Title: Pseudomonas phage phiKZ Q8SDE0 – PHIKZ022

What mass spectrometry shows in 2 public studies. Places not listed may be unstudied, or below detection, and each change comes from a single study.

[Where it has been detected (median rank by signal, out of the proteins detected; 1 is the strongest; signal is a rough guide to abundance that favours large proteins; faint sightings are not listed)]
* cultured cells (Pseudomonas aeruginosa with Pseudomonas phage phiKZ): #800 of 3000 (2 studies, 370 to 1200)

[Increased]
* phiKZ infection (5 min) vs uninfected, without Juk, in Pseudomonas aeruginosa cells grown in culture: 7.6-fold (n=3)

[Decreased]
* Juk-expressing vs Juk-lacking cells, both infected with phiKZ for 5 min, in Pseudomonas aeruginosa cells grown in culture: 5.3-fold (n=3)